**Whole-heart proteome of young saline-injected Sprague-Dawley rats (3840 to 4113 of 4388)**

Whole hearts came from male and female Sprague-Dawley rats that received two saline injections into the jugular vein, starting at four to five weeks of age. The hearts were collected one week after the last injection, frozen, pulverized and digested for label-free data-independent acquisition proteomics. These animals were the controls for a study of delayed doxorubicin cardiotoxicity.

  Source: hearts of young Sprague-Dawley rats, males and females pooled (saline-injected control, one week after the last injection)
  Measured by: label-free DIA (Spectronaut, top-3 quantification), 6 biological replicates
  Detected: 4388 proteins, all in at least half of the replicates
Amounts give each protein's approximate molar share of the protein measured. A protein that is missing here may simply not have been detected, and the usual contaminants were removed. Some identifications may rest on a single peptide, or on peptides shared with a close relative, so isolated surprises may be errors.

  Nop58 (Nucleolar protein 58) [Q9QZ86] [4.1 ppm]
  Sparcl1 (SPARC-like protein 1) [P24054] [4.1 ppm]
  Arfgap1 (ADP-ribosylation factor GTPase-activating protein 1) [Q3S4A4] [4.1 ppm]
  Ncdn (Neurochondrin) [O35095] [4.1 ppm]
  Thbs4 (Thrombospondin-4) [A0A0G2K7L8] [4.1 ppm]
  Tnpo1 (Transportin-1) [F1LQP9] [4.1 ppm]
  Stk38 (non-specific serine/threonine protein kinase) [G3V9Q4] [4.1 ppm]
  Commd9 (COMM domain containing 9) [Q3MIE7] [4.1 ppm]
  Klhdc4 (Kelch domain containing 4) [D3ZU48] [4.1 ppm]
  Yars2 (Tyrosine--tRNA ligase, mitochondrial) [Q5I0L3] [4.1 ppm, detected in 5 of 6]
  Syngap1 (Ras/Rap GTPase-activating protein SynGAP) [Q9QUH6] [4.1 ppm]
  Cpne5 (Copine-5) [D3ZGN2] [4.1 ppm]
  Rilp (Rab interacting lysosomal protein) [D3ZGA5] [4 ppm]
  Mief2 (Mitochondrial dynamics protein MID49) [D3ZS35] [4 ppm]
  Ddx23 (RNA helicase) [G3V9M1] [4 ppm]
  Igfals (Insulin-like growth factor-binding protein complex acid labile subunit) [F1LRE2] [4 ppm]
  Cpsf7 (Cleavage and polyadenylation specificity factor subunit 7) [Q5XI29] [4 ppm]
  Ccdc25 (Coiled-coil domain-containing protein 25) [D4AAU6] [4 ppm]
  Ears2 (Nondiscriminating glutamyl-tRNA synthetase EARS2, mitochondrial) [M0RAI4] [4 ppm]
  Ppp2r3a (Protein phosphatase 2, regulatory subunit B'', alpha) [Q5PQN8] [4 ppm]
  Arvcf (Splicing regulator ARVCF) [B4F7F3] [4 ppm]
  LOC100911674 [D4A230] [4 ppm]
  Vac14 (Protein VAC14 homolog) [Q80W92] [4 ppm]
  Cwf19l1 (CWF19-like protein 1) [D3Z863] [4 ppm]
  Eif4ebp2 [Q497A9] [4 ppm]
  Gnpda2 (Glucosamine-6-phosphate deaminase 2) [B5DEZ6] [4 ppm]
  J7JVB9 (Mx2) [4 ppm]
  Lgals9 [Q6P7Q6] [4 ppm, detected in 5 of 6]
  Nufip2 (Nuclear FMR1 interacting protein 2) [D3ZC82] [4 ppm]
  Adck1 (AarF domain-containing protein kinase 1) [D3ZRJ0] [4 ppm]
  Phf24 (Gai-interacting protein) [A0A292G0W2] [4 ppm]
  Dnajc7 (DnaJ homolog subfamily C member 7) [G3V8B8] [3.9 ppm]
  Ank2 (Ankyrin 2) [A0A0G2K6R9] [3.9 ppm]
  Emc3 (ER membrane protein complex subunit 3) [Q5U2V8] [3.9 ppm]
  Pde4b (Phosphodiesterase) [D3ZLB2] [3.9 ppm]
  Ncald (Neurocalcin-delta) [Q5PQN0] [3.9 ppm]
  Fgl2 (Fibrinogen-like 2) [G3V7P2] [3.9 ppm, detected in 4 of 6]
  Stard5 (StAR-related lipid transfer protein 5) [D3ZN38] [3.9 ppm]
  Tmem263 (RGD1563325 protein) [B2RZ08] [3.9 ppm]
  Syn1 (Synapsin-1) [P09951] [3.9 ppm]
  Ptgfrn (Prostaglandin F2 receptor negative regulator) [Q62786] [3.9 ppm]
  Scamp2 (Secretory carrier-associated membrane protein) [Q5U2U4] [3.9 ppm, detected in 3 of 6]
  Exoc5 (Exocyst complex component 5) [P97878] [3.9 ppm]
  Nup210 (Nuclear pore membrane glycoprotein 210) [P11654] [3.9 ppm]
  F11r (Junctional adhesion molecule A) [Q9JHY1] [3.9 ppm]
  Sec14l2 (SEC14-like 2 (S. cerevisiae)) [Q5EBD0] [3.8 ppm]
  Pex10 (Peroxisome biogenesis factor 10) [D3ZC81] [3.8 ppm, detected in 4 of 6]
  Rbm22 (Pre-mRNA-splicing factor RBM22) [Q4V7D7] [3.8 ppm]
  Ythdf3 (YTH domain-containing family protein) [D3ZIY3] [3.8 ppm]
  Ddx21 (Nucleolar RNA helicase 2) [Q3B8Q1] [3.8 ppm]
  Mrc1 (Macrophage mannose receptor 1) [D3ZD31] [3.8 ppm]
  Mterf2 (Transcription termination factor 2, mitochondrial) [Q5XIE2] [3.8 ppm]
  Trmu (Mitochondrial tRNA-specific 2-thiouridylase 1) [B1WC37] [3.8 ppm]
  Myo6 (Unconventional myosin-VI) [D4A5I9] [3.8 ppm]
  Np4 (Defensin alpha 4) [Q62714] [3.8 ppm]
  Poldip3 (DNA polymerase delta interacting protein 3) [A0A0G2JXM5] [3.8 ppm]
  Acap2 (Arf-GAP with coiled-coil, ANK repeat and PH domain-containing protein 2) [Q5FVC7] [3.8 ppm, detected in 4 of 6]
  Gorasp1 (Golgi reassembly stacking protein 1) [B1WBR1] [3.8 ppm, detected in 5 of 6]
  Basp1 [A0A0G2K1L8] [3.8 ppm]
  Cnrip1 (CB1 cannabinoid receptor-interacting protein 1) [Q5M7A7] [3.8 ppm, detected in 5 of 6]
  Ctbp2 (C-terminal-binding protein 2) [Q9EQH5] [3.8 ppm]
  Snx27 (Sorting nexin 27) [G3V8U4] [3.8 ppm]
  Mgam (Maltase-glucoamylase 2) [D3ZTX4] [3.8 ppm]
  Dnajc10 (DnaJ homolog subfamily C member 10) [Q498R3] [3.8 ppm]
  Osbpl8 (Oxysterol-binding protein) [A0A0G2JXN8] [3.8 ppm]
  Slc12a2 (Solute carrier family 12 member 2) [E9PTX9] [3.8 ppm]
  Vps18 (Vacuolar protein sorting-associated protein 18 homolog) [B5DFJ4] [3.8 ppm]
  Nup37 (Nucleoporin Nup37) [B1WBY6] [3.8 ppm]
  Nap1l5 (Nucleosome assembly protein 1-like 5) [Q5PPG6] [3.8 ppm, detected in 3 of 6]
  Pank2 (Pantothenate kinase 2) [F1LT70] [3.8 ppm]
  Cenpv (Centromere protein V) [D4A9A3] [3.8 ppm]
  Hacl1 (2-hydroxyacyl-CoA lyase 1) [Q8CHM7] [3.8 ppm]
  Mtr (Methionine synthase) [Q9Z2Q4] [3.8 ppm, detected in 5 of 6]
  Synj1 (Synaptojanin-1) [Q62910] [3.8 ppm]
  Nxn (Nucleoredoxin) [D4A0M2] [3.8 ppm]
  Gpc6 (Glypican 6) [A0A096MJY1] [3.8 ppm]
  Ccdc47 (PAT complex subunit CCDC47) [Q5U2X6] [3.8 ppm]
  Raver1 (Ribonucleoprotein PTB-binding 1) [Q5XI28] [3.8 ppm]
  Tmem120a (Transmembrane protein 120A) [Q5HZE2] [3.7 ppm]
  Frrs1 (Ferric-chelate reductase 1) [D4A8Z3] [3.7 ppm, detected in 5 of 6]
  Asl (Argininosuccinate lyase) [P20673] [3.7 ppm]
  Akap9 (A-kinase anchoring protein 9) [A0A0G2K548] [3.7 ppm]
  LOC134480898 (Glyceraldehyde-3-phosphate dehydrogenase) [A0A0G2K7M1] [3.7 ppm]
  Trip12 (E3 ubiquitin-protein ligase) [A0A0A0MXY4] [3.7 ppm]
  Hdgfrp2 [A0A0G2JYC7] [3.7 ppm]
  Xpo5 (Exportin-5) [D3ZQE8] [3.7 ppm]
  Htatsf1 (17S U2 SnRNP complex component HTATSF1) [D4A997] [3.7 ppm]
  Eefsec [B5DEJ5] [3.7 ppm]
  Smpdl3b (Acid sphingomyelinase-like phosphodiesterase) [Q4V7D9] [3.7 ppm]
  Luc7l [A0A0G2QBZ8] [3.7 ppm]
  Polr2l [M0RBH0] [3.7 ppm]
  LOC100359912 [F1M7H3] [3.7 ppm]
  Chmp6 (Charged multivesicular body protein 6) [D3ZDR2] [3.7 ppm, detected in 5 of 6]
  Abcd1 (ATP-binding cassette sub-family D member 1) [D3ZHR2] [3.6 ppm]
  Prpf40a (Pre-mRNA-processing factor 40 homolog A) [D3ZJ92] [3.6 ppm]
  G6pc3 (Glucose-6-phosphatase 3) [Q6AZ83] [3.6 ppm]
  Smad3 (Mothers against decapentaplegic homolog 3) [P84025] [3.6 ppm]
  Tmt1a (Thiol methyltransferase 1A) [Q3KRE2] [3.6 ppm]
  Eif4e2 [A0A096MK14] [3.6 ppm]
  Filip1 (Filamin A interacting protein 1) [A0A0G2JZ26] [3.6 ppm]
  Ccdc9b (Coiled-coil domain containing 9B) [A0A0G2JXY0] [3.6 ppm]
  Pgm2l1 (Phosphoglucomutase 2-like 1) [D3Z955] [3.6 ppm]
  Nmral1 (NmrA-like family domain-containing protein 1) [A0A0G2K5K3] [3.6 ppm]
  Mpo (Myeloperoxidase) [A0A0G2K1A2] [3.6 ppm]
  Hsd17b11 (Estradiol 17-beta-dehydrogenase 11) [Q6AYS8] [3.6 ppm, detected in 4 of 6]
  Golga4 (Golgin subfamily A member 4) [Q5U4E6] [3.6 ppm]
  Creld2 (Protein disulfide isomerase Creld2) [Q4G063] [3.6 ppm]
  Btd (Biotinidase) [Q5FVF9] [3.6 ppm]
  Optn (Optineurin) [Q8R5M4] [3.6 ppm]
  Wdr82 (WD repeat-containing protein 82) [M0R565] [3.6 ppm]
  Taz [Q4KLG6] [3.6 ppm]
  Timm17a (Mitochondrial import inner membrane translocase subunit Tim17-A) [O35092] [3.6 ppm]
  Arsa (Arylsulfatase A) [Q32KK2] [3.6 ppm]
  Rbpms2 (RNA binding protein, mRNA processing factor 2) [B5DFF2] [3.6 ppm]
  Vcpip1 (Deubiquitinating protein VCPIP1) [Q8CF97] [3.6 ppm]
  Selenof (Selenoprotein F) [A0A0G2KAY8] [3.6 ppm]
  Chchd6 (MICOS complex subunit Mic25) [D4A7N1] [3.6 ppm]
  App (Amyloid-beta precursor protein) [P08592] [3.6 ppm]
  Specc1 (Sperm antigen with calponin homology and coiled-coil domains 1) [A0A0G2K5D7] [3.6 ppm, detected in 4 of 6]
  Trim23 (E3 ubiquitin-protein ligase TRIM23) [H9KVE7] [3.6 ppm]
  A0A0U1RRZ4 [3.6 ppm]
  Gar1 (H/ACA ribonucleoprotein complex subunit 1) [Q6AYA1] [3.5 ppm, detected in 5 of 6]
  Inpp4a (Inositol polyphosphate-4-phosphatase type I A) [Q62784] [3.5 ppm]
  Wdr48 (WD repeat-containing protein 48) [A0A0G2KAW5] [3.5 ppm]
  Ppp6r2 (Protein phosphatase 6, regulatory subunit 2) [F1M6T6] [3.5 ppm]
  Pelp1 (Proline-, glutamic acid- and leucine-rich protein 1) [A0A0G2JSQ9] [3.5 ppm]
  Ogt (UDP-N-acetylglucosamine--peptide N-acetylglucosaminyltransferase 110 kDa subunit) [G3V6F4] [3.5 ppm]
  Mcu (Calcium uniporter protein) [A0A0G2K059] [3.5 ppm, detected in 5 of 6]
  Pgam5 (Serine/threonine-protein phosphatase PGAM5, mitochondrial) [G3V9N1] [3.5 ppm]
  Abi2 (Abl-interactor 2) [F1LYA6] [3.5 ppm]
  Pon2 (Serum paraoxonase/arylesterase 2) [Q6AXM8] [3.5 ppm]
  Col5a2 (Collagen type V alpha 2 chain) [F1LQ00] [3.5 ppm]
  Cert1 (Ceramide transfer protein) [D4ACN6] [3.5 ppm]
  Eln (Elastin) [A0A0G2JST5] [3.5 ppm]
  Prcc (Proline rich mitotic checkpoint control factor) [B2RYA6] [3.5 ppm, detected in 5 of 6]
  C6 (Complement component C6) [Q811M5] [3.5 ppm]
  Gar1 [A0A1W2Q680] [3.5 ppm]
  Ubap2 (Ubiquitin-associated protein 2) [A0A0G2JYI7] [3.5 ppm, detected in 5 of 6]
  Irak1 (Interleukin-1 receptor-associated kinase 1) [B2RYH5] [3.5 ppm]
  A0A0G2JZ15 [3.4 ppm]
  Kalrn (Kalirin) [P97924] [3.4 ppm]
  Man2b1 (Alpha-mannosidase) [Q6P762] [3.4 ppm, detected in 5 of 6]
  Txnrd3 (thioredoxin-disulfide reductase (NADPH)) [A0A0G2K0G3] [3.4 ppm]
  Mtus1 (Mitochondrial tumor suppressor 1) [B2GVA4] [3.4 ppm]
  Ciao2b (Cytosolic iron-sulfur assembly component 2B) [D3Z8Q7] [3.4 ppm]
  Ric8a (Chaperone Ric-8A) [Q80ZG1] [3.4 ppm]
  C2 (Complement C2) [Q6MG73] [3.4 ppm]
  Stat6 (Signal transducer and activator of transcription) [Q1KQ07] [3.4 ppm]
  Tnpo3 (Transportin 3) [D4AAM0] [3.3 ppm, detected in 5 of 6]
  Myo1e (Unconventional myosin-Ie) [Q63356] [3.3 ppm]
  Dohh (Deoxyhypusine hydroxylase) [Q5PPJ4] [3.3 ppm, detected in 5 of 6]
  Poglut3 (Protein O-glucosyltransferase 3) [Q566E5] [3.3 ppm]
  Ppp1r21 (Protein phosphatase 1 regulatory subunit 21) [F1LYZ8] [3.3 ppm]
  Prmt3 (Protein arginine N-methyltransferase 3) [O70467] [3.3 ppm]
  Polr2a (DNA-directed RNA polymerase subunit) [D4A5A6] [3.3 ppm, detected in 4 of 6]
  Casp6 (Caspase-6) [Q6AZ23] [3.3 ppm]
  Edc3 (Enhancer of mRNA-decapping protein 3) [F1M7Z1] [3.3 ppm, detected in 5 of 6]
  Hspbp1 (Hsp70-binding protein 1) [Q6IMX7] [3.3 ppm, detected in 4 of 6]
  Plrg1 (Pleiotropic regulator 1) [Q9WUC8] [3.3 ppm]
  Rnaset2 [A0A0G2K9L0] [3.3 ppm]
  Krt18 (Keratin, type I cytoskeletal 18) [Q5BJY9] [3.3 ppm, detected in 3 of 6]
  Slc25a1 (Tricarboxylate transport protein, mitochondrial) [P32089] [3.3 ppm]
  Klhl22 (Kelch-like protein 22) [D3ZZC3] [3.3 ppm]
  Arhgap10 (Rho GTPase activating protein 10) [D4AB50] [3.3 ppm]
  Cfap418 (Cilia- and flagella-associated protein 418) [Q6AY71] [3.3 ppm]
  Msto1 (Protein misato homolog 1) [D3ZMW3] [3.3 ppm]
  Scaf4 (SR-related and CTD-associated factor 4) [Q63627] [3.3 ppm, detected in 5 of 6]
  Ppp1r8 [B1WC70] [3.3 ppm]
  Timmdc1 (Complex I assembly factor TIMMDC1, mitochondrial) [Q6AY94] [3.3 ppm]
  Ces2 (Carboxylic ester hydrolase) [O70177] [3.3 ppm]
  Ppm1g [A0A0H2UHT5] [3.2 ppm]
  Stau1 (Double-stranded RNA-binding protein Staufen homolog 1) [Q66HP4] [3.2 ppm]
  Wdr44 (WD repeat-containing protein 44) [A0A0G2K7S6] [3.2 ppm]
  Dnttip2 (Deoxynucleotidyltransferase, terminal, interacting protein 2) [D3ZHM7] [3.2 ppm]
  Ube3c (Ubiquitin-protein ligase E3C) [D3ZHB7] [3.2 ppm]
  Exosc5 (Exosome component 5) [F1LSX7] [3.2 ppm, detected in 5 of 6]
  Chmp1a (Charged multivesicular body protein 1A) [D4AE79] [3.2 ppm]
  Aspscr1 (ASPSCR1 tether for SLC2A4, UBX domain containing) [A0A0G2JWF4] [3.2 ppm, detected in 5 of 6]
  Dlg4 (Disks large homolog 4) [P31016] [3.2 ppm]
  Exosc1 (Exosome component 1) [M0R5B6] [3.2 ppm, detected in 4 of 6]
  Exoc1 (Exocyst complex component 1) [A0A0G2K2V5] [3.2 ppm]
  Atg4b (Cysteine protease ATG4B) [A0A0G2QC33] [3.2 ppm]
  Jagn1 (Protein jagunal homolog 1) [Q4KM64] [3.2 ppm, detected in 4 of 6]
  Rai14 [R9PXZ3] [3.2 ppm]
  Gbf1 [A0A0G2K3N1] [3.2 ppm]
  Taok1 (Serine/threonine-protein kinase TAO1) [O88664] [3.2 ppm, detected in 5 of 6]
  Hba2 [A0A0G2JSV6] [3.2 ppm]
  Pdxk (Pyridoxal kinase) [O35331] [3.2 ppm]
  Tmbim6 (Bax inhibitor 1) [P55062] [3.2 ppm]
  Mia3 (MIA SH3 domain ER export factor 3) [A0A0G2JVM2] [3.2 ppm]
  Enpp1 (Ectonucleotide pyrophosphatase/phosphodiesterase family member 1) [Q924C3] [3.2 ppm]
  Dgkz (Diacylglycerol kinase) [A0A0G2K707] [3.2 ppm]
  Cnpy4 (Canopy 4 homolog (Zebrafish)) [B1WC84] [3.2 ppm]
  Fam210b [B2RYM8] [3.1 ppm]
  Hsdl1 (Inactive hydroxysteroid dehydrogenase-like protein 1) [Q4V8B7] [3.1 ppm]
  Stam2 (Signal transducing adapter molecule 2) [Q5XHY7] [3.1 ppm]
  Coa4 [B0K013] [3.1 ppm]
  Arhgap35 (Rho GTPase-activating protein 35) [P81128] [3.1 ppm]
  Itsn2 (Intersectin 2) [M0R7A6] [3.1 ppm]
  Rap1gap2 (RAP1 GTPase activating protein 2) [A0A0G2K0S7] [3.1 ppm, detected in 5 of 6]
  Pde2a (Phosphodiesterase) [A0A0G2K876] [3.1 ppm]
  Stx16 (Syntaxin 16) [A0A0G2K528] [3.1 ppm]
  Kif13b (Kinesin family member 13B) [A0A0G2K8Z9] [3.1 ppm]
  Pds5a (Sister chromatid cohesion protein PDS5 homolog A) [A4L9P7] [3.1 ppm]
  Pck1 (Phosphoenolpyruvate carboxykinase, cytosolic [GTP]) [P07379] [3.1 ppm]
  Gab1 (GRB2-associated binding protein 1) [D3ZAL7] [3.1 ppm, detected in 4 of 6]
  Vps51 (Vacuolar protein sorting-associated protein 51 homolog) [F1M4I4] [3.1 ppm]
  Fndc1 (Fibronectin type III domain-containing protein 1) [A0A0G2K4G5] [3.1 ppm]
  Fmo3 (Dimethylaniline monooxygenase [N-oxide-forming] 3) [A0A0G2JSI0] [3.1 ppm, detected in 5 of 6]
  Mst1 (Hepatocyte growth factor-like protein) [F7FMS0] [3 ppm]
  Rnasel (Ribonuclease L) [G3V915] [3 ppm, detected in 4 of 6]
  Fam50a (Family with sequence similarity 50, member A) [G3V9M8] [3 ppm]
  Acat2 (Acetyl-CoA acetyltransferase, cytosolic) [Q5XI22] [3 ppm]
  Fry [E9PTY6] [3 ppm]
  Usp28 (Ubiquitin carboxyl-terminal hydrolase 28) [A0A0H2UI12] [3 ppm]
  Ugdh (UDP-glucose 6-dehydrogenase) [G3V6C4] [3 ppm, detected in 5 of 6]
  Rhob (Rho-related GTP-binding protein RhoB) [P62747] [3 ppm]
  Ighm (Immunoglobulin heavy constant epsilon) [F1LPR6] [3 ppm]
  Abcc4 (ATP-binding cassette subfamily C member 4) [F1M3J4] [3 ppm, detected in 4 of 6]
  Cd200 (OX-2 membrane glycoprotein) [P04218] [3 ppm, detected in 5 of 6]
  Gstt3 [D3Z8I7] [3 ppm]
  Arhgef17 (Rho guanine nucleotide exchange factor 17) [A0A0G2JXT9] [3 ppm, detected in 4 of 6]
  Otud7b [D3ZH40] [3 ppm]
  Agpat4 (1-acyl-sn-glycerol-3-phosphate acyltransferase delta) [A0A0G2JWH4] [3 ppm]
  Csad (Cysteine sulfinic acid decarboxylase) [Q64611] [3 ppm, detected in 5 of 6]
  C1r (Complement C1r subcomponent) [B5DEH7] [3 ppm]
  Mcc (MCC regulator of WNT signaling pathway) [A0A0G2K6G7] [3 ppm]
  Shank3 (SH3 and multiple ankyrin repeat domains protein 3) [A0A0G2K042] [3 ppm]
  Strn (Striatin) [G3V6L8] [3 ppm]
  Pnn (Pinin) [D3ZAY8] [3 ppm]
  Nup160 (Nucleoporin 160) [D3ZBL6] [3 ppm]
  Eipr1 (EARP and GARP complex-interacting protein 1) [F1LNX7] [3 ppm]
  Marchf5 (E3 ubiquitin-protein ligase MARCHF5) [B0BNF6] [3 ppm, detected in 3 of 6]
  Ptpn12 (Tyrosine-protein phosphatase non-receptor type 12) [G3V7Q4] [2.9 ppm, detected in 5 of 6]
  Cadps (Calcium-dependent secretion activator 1) [Q62717] [2.9 ppm]
  Zfp512 (Zinc finger protein 512) [D3ZIF0] [2.9 ppm]
  Cnot9 (CCR4-NOT transcription complex subunit 9) [Q5PQL2] [2.9 ppm, detected in 5 of 6]
  Jpt2 (Jupiter microtubule associated homolog 2) [Q5BK20] [2.9 ppm]
  Fkbp15 (peptidylprolyl isomerase) [D4AE06] [2.9 ppm]
  Lipt1 (Lipoyl amidotransferase LIPT1, mitochondrial) [D3Z7Z4] [2.9 ppm]
  Crls1 (Cardiolipin synthase (CMP-forming)) [Q5U2V5] [2.9 ppm, detected in 5 of 6]
  Dyrk1a (Dual specificity tyrosine-phosphorylation-regulated kinase 1A) [Q63470] [2.9 ppm]
  Trappc11 (Trafficking protein particle complex subunit 11) [D3ZHI8] [2.9 ppm]
  Sp1 (Transcription factor Sp1) [Q01714] [2.9 ppm]
  Rer1 (Protein RER1) [Q498C8] [2.9 ppm, detected in 5 of 6]
  Glb1l (Galactosidase, beta 1-like) [B1WBS6] [2.9 ppm, detected in 4 of 6]
  Pcid2 (PCI domain-containing protein 2) [F1MAF5] [2.9 ppm]
  Ralgapa2 (Ral GTPase-activating protein subunit alpha-2) [P86411] [2.9 ppm]
  Spag7 (Sperm-associated antigen 7) [D3ZCG4] [2.9 ppm]
  Pycr2 (Pyrroline-5-carboxylate reductase 2) [Q6AY23] [2.8 ppm]
  Anapc13 (Anaphase-promoting complex subunit 13) [D4A427] [2.8 ppm]
  Trappc9 (Trafficking protein particle complex subunit 9) [E9PU02] [2.8 ppm]
  Map4k4 (non-specific serine/threonine protein kinase) [A0A097PIG6] [2.8 ppm]
  Irgq [A0A0G2K1U9] [2.8 ppm, detected in 3 of 6]
  Eif2b3 (Translation initiation factor eIF2B subunit gamma) [P70541] [2.8 ppm, detected in 5 of 6]
  Nat1 (arylamine N-acetyltransferase) [Q45G71] [2.8 ppm, detected in 5 of 6]
  Sik3 (Serine/threonine-protein kinase SIK3) [M0RD40] [2.8 ppm]
  Ppp1r11 (E3 ubiquitin-protein ligase PPP1R11) [Q6MFY6] [2.8 ppm]
  Amph (Amphiphysin) [O08838] [2.8 ppm, detected in 5 of 6]
  Fggy (FGGY carbohydrate kinase domain-containing protein) [F1LSP9] [2.8 ppm]
  Dis3 (DIS3 homolog, exosome endoribonuclease and 3'-5' exoribonuclease) [F7EPZ4] [2.8 ppm, detected in 3 of 6]
  Selenot (Thioredoxin reductase-like selenoprotein T) [Q1H5H1] [2.8 ppm]
  Cdkn2aip (CDKN2A-interacting protein) [Q5U2X0] [2.8 ppm]
  Akap17a (LOC288526 protein) [B2RYB9] [2.8 ppm]
  Samhd1 (Deoxynucleoside triphosphate triphosphohydrolase SAMHD1) [D3Z898] [2.8 ppm]
  Nup98 (Nucleoporin 98 and 96 precursor) [F1LPQ1] [2.8 ppm]
  Rpe (Ribulose-phosphate 3-epimerase) [A0A0G2JW38] [2.8 ppm]
  Ptpra (Receptor-type tyrosine-protein phosphatase alpha) [Q66HJ7] [2.8 ppm, detected in 5 of 6]
  Pex3 (Peroxisomal biogenesis factor 3) [Q9JJK4] [2.8 ppm, detected in 3 of 6]
  Rcc1l (RCC1-like G exchanging factor-like protein) [D4AE90] [2.8 ppm]
  Mindy2 (Ubiquitin carboxyl-terminal hydrolase) [D3ZWA1] [2.8 ppm]
  Gba2 (Non-lysosomal glucosylceramidase) [D4A6U0] [2.8 ppm, detected in 4 of 6]
  Chid1 (Chitinase domain-containing protein 1) [A0JPQ9] [2.8 ppm]
  Map3k5 (mitogen-activated protein kinase kinase kinase) [D3ZW27] [2.8 ppm, detected in 5 of 6]